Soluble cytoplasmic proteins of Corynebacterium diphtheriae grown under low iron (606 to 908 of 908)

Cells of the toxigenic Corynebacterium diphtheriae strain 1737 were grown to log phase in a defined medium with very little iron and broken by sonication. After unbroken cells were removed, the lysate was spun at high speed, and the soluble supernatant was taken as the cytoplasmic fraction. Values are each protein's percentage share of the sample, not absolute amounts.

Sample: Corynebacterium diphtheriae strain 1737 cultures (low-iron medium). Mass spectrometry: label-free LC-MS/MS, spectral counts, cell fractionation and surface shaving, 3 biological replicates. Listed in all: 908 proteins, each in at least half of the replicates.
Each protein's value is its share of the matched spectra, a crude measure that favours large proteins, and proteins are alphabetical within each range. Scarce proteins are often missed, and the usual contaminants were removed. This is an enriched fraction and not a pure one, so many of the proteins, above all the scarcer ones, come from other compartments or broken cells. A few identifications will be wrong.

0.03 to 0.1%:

| gene | protein |
| --- | --- |
| asnB | Putative asparagine synthetase |
| coaD | Phosphopantetheine adenylyltransferase |
| DIP0023 | Putative ABC transport protein, ATP-binding protein |
| DIP0124 | Putative membrane protein |
| DIP0161 | Putative oxidoreductase |
| DIP0188 | Uncharacterized protein |
| DIP0331 | DUF4862 domain-containing protein |
| DIP0387 | Putative ligase |
| DIP0395 | Putative DNA-binding (Excisionase) protein |
| DIP0567 | Poly(ethylene terephthalate) hydrolase |
| DIP0671 | Putative hydrogenase nickel incorporation protein |
| DIP0845 | Putative citrate lyase |
| DIP0935 | Putative phosphinothricin N-acetyltransferase |
| DIP0981 | Putative succinyltransferase |
| DIP0997 | Iron-sulfur cluster carrier protein |
| DIP1059 | Putative iron-siderophore uptake system ATP-binding component |
| DIP1081 | Putative acetyltransferase |
| DIP1097 | Putative low molecular weight protein antigen 6 |
| DIP1223 | Putative secreted protein |
| DIP1263 | Putative lipoprotein |
| DIP1391 | Putative membrane protein |
| DIP1596 | Putative cell division protein |
| DIP1688 | Putative secreted protein |
| DIP1745 | Pyridoxal phosphate homeostasis protein |
| DIP1880 | Putative exported protein |
| DIP1892 | Uncharacterized protein |
| DIP1965 | Histone |
| DIP2057 | Putative phosphoribosylglycinamide formyltransferase |
| DIP2126 | Putative binding-protein-dependent integral membrane transport protein |
| DIP2136 | Putative aminotransferase |
| DIP2171 | Putative exported protein |
| DIP2208 | Type I-E CRISPR-associated protein Cas5/CasD |
| hemE | Uroporphyrinogen decarboxylase |
| hisB | Imidazoleglycerol-phosphate dehydratase |
| hmuO | Heme oxygenase |
| murC | UDP-N-acetylmuramate--L-alanine ligase |
| murD | UDP-N-acetylmuramoylalanine--D-glutamate ligase |
| nnrE | Bifunctional NAD(P)H-hydrate repair enzyme |
| rimP | Ribosome maturation factor RimP |
| rnc | Ribonuclease 3 |
| rsmA | Ribosomal RNA small subunit methyltransferase A |
| secF | Protein-export membrane protein SecF |
| tatA | Sec-independent protein translocase protein TatA |
| tyrS | Tyrosine--tRNA ligase |

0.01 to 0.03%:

| gene | protein |
| --- | --- |
| aecD | Beta C-S lyase |
| apt | Adenine phosphoribosyltransferase |
| argJ | Arginine biosynthesis bifunctional protein ArgJ |
| aroA | 3-phosphoshikimate 1-carboxyvinyltransferase |
| aroB | 3-dehydroquinate synthase |
| aroK | Shikimate kinase |
| atpB | ATP synthase subunit a |
| atpC | ATP synthase epsilon chain |
| betA | Choline dehydrogenase |
| bioB1 | Biotin synthase 1 |
| bioD | ATP-dependent dethiobiotin synthetase BioD |
| clpX | ATP-dependent Clp protease ATP-binding subunit ClpX |
| cobIJ | Putative bifunctional cobalamin biosynthesis protein |
| cobT | Nicotinate-nucleotide--dimethylbenzimidazole phosphoribosyltransferase |
| ctaD | Cytochrome c oxidase subunit 1 |
| cysE | Serine acetyltransferase |
| cysS | Cysteine--tRNA ligase |
| dapB | 4-hydroxy-tetrahydrodipicolinate reductase |
| dapE | Succinyl-diaminopimelate desuccinylase |
| deoD | Uridine phosphorylase |
| DIP0061 | Putative cation-transporting ATPase |
| DIP0086 | Putative regulatory protein |
| DIP0098 | Putative membrane protein |
| DIP0099 | Putative RNA polymerase sigma factor |
| DIP0123 | ROK family protein |
| DIP0126 | DUF885 domain-containing protein |
| DIP0140 | DUF2188 domain-containing protein |
| DIP0150 | VOC domain-containing protein |
| DIP0152 | Abhydrolase_3 domain-containing protein |
| DIP0156 | Putative membrane protein |
| DIP0157 | Putative secreted protein |
| DIP0165 | Uncharacterized protein |
| DIP0175 | Putative ABC transport system, permease protein |
| DIP0225 | Putative secreted polysaccharide deacetylase |
| DIP0233 | Putative fimbrial associated sortase-like protein |
| DIP0236 | Putative fimbrial associated sortase-like protein |
| DIP0237 | Putative surface anchored protein |
| DIP0246 | tRNA adenosine deaminase |
| DIP0294 | Putative membrane protein |
| DIP0296 | Putative secreted protein |
| DIP0357 | Putative secreted bifunctional (Alpha-amylase and endo-alpha-glucosidase): starch degradation and integral membrane protein |
| DIP0358 | Putative CoA-ligase |
| DIP0361 | dTDP-4-dehydrorhamnose reductase |
| DIP0377 | Deoxyribose-phosphate aldolase |
| DIP0378 | Putative secreted protein |
| DIP0379 | Pyruvate formate-lyase-activating enzyme |
| DIP0393 | Putative membrane protein |
| DIP0411 | Putative electron transport related protein |
| DIP0413 | Putative membrane protein |
| DIP0414 | Putative cytochrome C related protein |
| DIP0428 | Putative FAD-linked oxidoreductase |
| DIP0442 | Putative membrane protein |
| DIP0493 | Putative bifunctional molybdopterim biosynthesis protein |
| DIP0514 | Putative oligopeptide transport system integral membrane protein |
| DIP0536 | Putative sugar ABC transport system membrane protein |
| DIP0544 | Putative secreted protein |
| DIP0568 | Alanine racemase |
| DIP0577 | Putative RNA-polymerase sigma factor |
| DIP0578 | Anti-sigma-D factor RsdA sigma factor binding region domain-containing protein |
| DIP0585 | Putative iron transport system ATP-binding protein |
| DIP0586 | Putative siderophore biosynthesis related protein |
| DIP0600 | Putative two component system response regulator |
| DIP0605 | AMIN-like domain-containing protein |
| DIP0616 | Putative ABC transport system ATP-binding protein |
| DIP0643 | Putative DNA-binding protein |
| DIP0661 | Putative biotin synthesis-related regulatory protein |
| DIP0689 | Mannose-6-phosphate isomerase |
| DIP0690 | Putative secreted protein |
| DIP0702 | Uncharacterized protein |
| DIP0703 | Putative oxidoreductase |
| DIP0741 | Uncharacterized protein |
| DIP0742 | Putative decarboxylase |
| DIP0743 | Serine protease |
| DIP0745 | Inositol monophosphatase family protein |
| DIP0749 | Cell division protein FtsX |
| DIP0755 | Putative lantibiotic ABC-transport system, ATP-binding protein |
| DIP0771 | Putative membrane protein |
| DIP0775 | Resuscitation-promoting factor Rpf1 |
| DIP0780 | Putative membrane protein |
| DIP0834 | Chorismate mutase domain-containing protein |
| DIP0847 | DUF294_C domain-containing protein |
| DIP0877 | Putative ABC transport system ATP-binding protein |
| DIP0882 | Putative RNA polymerase sigma factor |
| DIP0915 | MazG domain-containing protein |
| DIP0926 | Putative membrane protein |
| DIP0958 | Putative peptide transport system membrane protein |
| DIP0966 | DUF402 domain-containing protein |
| DIP0970 | Putative secreted protein |
| DIP0990 | Alpha-acetolactate decarboxylase |
| DIP0991 | Putative glycosyltransferase |
| DIP0999 | CBS domain-containing protein |
| DIP1006 | Shikimate 5-dehydrogenase family protein |
| DIP1027 | YceI domain-containing protein |
| DIP1033 | L-lactate permease |
| DIP1078 | ACT domain-containing protein |
| DIP1083 | Conserved putative integral membrane protein |
| DIP1090 | Putative aldo/keto-reductase family protein |
| DIP1102 | DUF262 domain-containing protein |
| DIP1123 | Alkylphosphonate utilization protein |
| DIP1126 | Putative IclR-family transcriptional regulator |
| DIP1129 | Nudix hydrolase domain-containing protein |
| DIP1137 | Putative biotin carboxyl carrier protein |
| DIP1163 | Putative membrane protein |
| DIP1175 | UPF0434 protein DIP1175 |
| DIP1178 | HAD family hydrolase |
| DIP1214 | 4HBT domain-containing protein |
| DIP1271 | Putative kinase |
| DIP1286 | UPF0237 protein DIP1286 |
| DIP1298 | Putative ABC transport system ATP-binding protein |
| DIP1315 | Putative membrane protein |
| DIP1321 | SAM_MT_RSMB_NOP domain-containing protein |
| DIP1336 | TIGR01777 family protein |
| DIP1352 | Phosphotransferase |
| DIP1356 | Putative membrane protein |
| DIP1361 | Lactamase_B domain-containing protein |
| DIP1387 | HIT domain-containing protein |
| DIP1395 | DUF3000 domain-containing protein |
| DIP1417 | PAC2 family protein |
| DIP1447 | Putative membrane protein |
| DIP1451 | DUF3046 domain-containing protein |
| DIP1457 | Putative competence-damage related protein |
| DIP1481 | Putative secreted protein |
| DIP1484 | Uroporphyrinogen-III C-methyltransferase |
| DIP1497 | Putative secreted penicillin-binding protein |
| DIP1516 | Signal peptidase I |
| DIP1539 | Uncharacterized protein |
| DIP1545 | DNA-binding protein |
| DIP1548 | Putative glycerate kinase |
| DIP1586 | Putative secreted protein |
| DIP1615 | Non-specific serine/threonine protein kinase |
| DIP1618 | Putative acyltransferase |
| DIP1642 | Putative membrane protein |
| DIP1646 | DUF4065 domain-containing protein |
| DIP1672 | CHAD domain-containing protein |
| DIP1673 | SPOR domain-containing protein |
| DIP1683 | Low molecular weight protein-tyrosine-phosphatase |
| DIP1710 | Putative ferric uptake regulatory protein |
| DIP1718 | Putative PhoH-like protein |
| DIP1724 | Putative surface-anchored membrane protein |
| DIP1734 | Uncharacterized protein |
| DIP1740 | Putative ABC transport system solute-binding secreted protein |
| DIP1749 | Transcriptional regulator |
| DIP1788 | Putative TetR-family regulatory protein |
| DIP1801 | Uncharacterized protein |
| DIP1840 | Isochorismatase domain-containing protein |
| DIP1847 | Uncharacterized protein |
| DIP1849 | Putative membrane protein |
| DIP1855 | Peptidase |
| DIP1863 | Phosphoserine phosphatase |
| DIP1869 | Glutaredoxin-like protein NrdH |
| DIP1874 | Pyridoxamine 5'-phosphate oxidase family protein |
| DIP1889 | Putative transcriptional regulator |
| DIP1904 | PhoU domain-containing protein |
| DIP1926 | Putative prolyl oligopeptidase |
| DIP1933 | HIT family protein |
| DIP1936 | Putative two component system response regulator protein |
| DIP1952 | Putative pyruvate dehydrogenase |
| DIP1968 | Trehalose 6-phosphate phosphatase |
| DIP1976 | Putative membrane protein |
| DIP1978 | Putative exported protein |
| DIP1991 | Putative membrane protein |
| DIP1992 | Sodium:dicarboxylate symporter family |
| DIP2011 | Putative surface anchored protein |
| DIP2043 | Putative secreted protein |
| DIP2044 | DUF3263 domain-containing protein |
| DIP2095 | Glycoside hydrolase family 76 |
| DIP2099 | Putative sulfultransferase |
| DIP2106 | Putative ABC transport system, ATP-binding subunit |
| DIP2111 | Putative hydrolase |
| DIP2134 | DUF1707 domain-containing protein |
| DIP2135 | Putative zinc-binding alcohol dehydrogenase |
| DIP2161 | Phenyloxazoline synthase MbtB |
| DIP2166 | Putative ABC transport system permease protein |
| DIP2182 | NYN domain-containing protein |
| DIP2183 | Putative integral membrane protein |
| DIP2191 | Cutinase family protein |
| DIP2197 | Putative integral membrane protein |
| DIP2198 | Uncharacterized protein |
| DIP2207 | Conserved putative secreted protein |
| DIP2227 | Probable surface-anchored fimbrial subunit |
| DIP2238 | Putative acyltransferase |
| DIP2250 | Putative membrane protein |
| DIP2274 | Putative TetR-family transcriptional regulator |
| DIP2281 | NYN domain-containing protein |
| DIP2297 | UspA domain-containing protein |
| DIP2306 | Putative hydrolase |
| DIP2332 | Putative phosphotransferase system protein |
| DIP2341 | Putative integral membrane transport protein |
| DIP2344 | Aldose epimerase |
| DIP2345 | Uncharacterized protein |
| DIP2370 | Putative secreted protein |
| DIP2375 | Putative hydrolase |
| DIP2379 | Membrane protein insertase YidC |
| dnaA | Chromosomal replication initiator protein DnaA |
| dnaB | Replicative DNA helicase |
| dnaX | DNA polymerase III subunit gamma/tau |
| dxr | 1-deoxy-D-xylulose 5-phosphate reductoisomerase |
| dxs | 1-deoxy-D-xylulose-5-phosphate synthase |
| fmt | Methionyl-tRNA formyltransferase |
| ftsE | Cell division ATP-binding protein FtsE |
| ftsI | Putative penicillin-binding (Cell division related) protein |
| gatD | Lipid II isoglutaminyl synthase (glutamine-hydrolyzing) subunit GatD |
| glgC | Glucose-1-phosphate adenylyltransferase |
| gntP | Gluconate permease |
| hemG | Coproporphyrinogen III oxidase |
| hmuV | Iron-related transport system ATP-binding protein |
| hypC | Hydrogenase expression/formation protein HypC |
| hypE | Hydrogenase expression/formation protein HypE |
| ilvA | L-threonine dehydratase |
| ispF | 2-C-methyl-D-erythritol 2,4-cyclodiphosphate synthase |
| ispH | 4-hydroxy-3-methylbut-2-enyl diphosphate reductase |
| iunH | Inosine-uridine preferring nucleoside hydrolase |
| ligA | DNA ligase |
| mapA | Methionine aminopeptidase |
| mapB | Methionine aminopeptidase |
| menH | Demethylmenaquinone methyltransferase |
| metN | Methionine import ATP-binding protein MetN |
| mraY | Phospho-N-acetylmuramoyl-pentapeptide-transferase |
| mraZ | Transcriptional regulator MraZ |
| mshC | L-cysteine:1D-myo-inositol 2-amino-2-deoxy-alpha-D-glucopyranoside ligase |
| mtrA2 | Putative two component system response regulator |
| murT | Lipid II isoglutaminyl synthase (glutamine-hydrolyzing) subunit MurT |
| nadE | NH(3)-dependent NAD(+) synthetase |
| narK | Putative nitrate/nitrite transport system integral membrane protein |
| nusB | Transcription antitermination protein NusB |
| obg | GTPase Obg |
| panB | 3-methyl-2-oxobutanoate hydroxymethyltransferase |
| parA | Putative chromosome partitioning protein |
| pdxT | Pyridoxal 5'-phosphate synthase subunit PdxT |
| pdxY | Pyridoxal kinase PdxY |
| pfkA | ATP-dependent 6-phosphofructokinase |
| ppm1 | Putative polyprenol phosphate mannosyl transferase 1 |
| prfC | Peptide chain release factor 3 |
| proA | Gamma-glutamyl phosphate reductase |
| purK | N5-carboxyaminoimidazole ribonucleotide synthase |
| pyrD | Dihydroorotate dehydrogenase (quinone) |
| pyrF | Orotidine 5'-phosphate decarboxylase |
| qcrC | Cytochrome bc1 complex cytochrome c subunit |
| ribE | Riboflavin synthase alpha chain |
| rpe | Ribulose-phosphate 3-epimerase |
| rplP | Large ribosomal subunit protein uL16 |
| rpmJ | Large ribosomal subunit protein bL36 |
| rpoE | RNA polymerase sigma factor |
| rpsL | Small ribosomal subunit protein uS12 |
| rpsT | Small ribosomal subunit protein bS20 |
| rsmG | Ribosomal RNA small subunit methyltransferase G |
| sdaC | Serine transporter |
| secE | Protein translocase subunit SecE |
| secY | Protein translocase subunit SecY |
| sigB | RNA polymerase sigma factor SigB |
| tatB | Sec-independent protein translocase protein TatB |
| thiG | Thiazole synthase |
| thyX | Flavin-dependent thymidylate synthase |
| tsnR | Putative rRNA methyltransferase |
| uvrA | UvrABC system protein A |
| uvrB | UvrABC system protein B |
| whiB | Transcriptional regulator WhiB |
| ybeY | Endoribonuclease YbeY |
| zwf | Glucose-6-phosphate 1-dehydrogenase |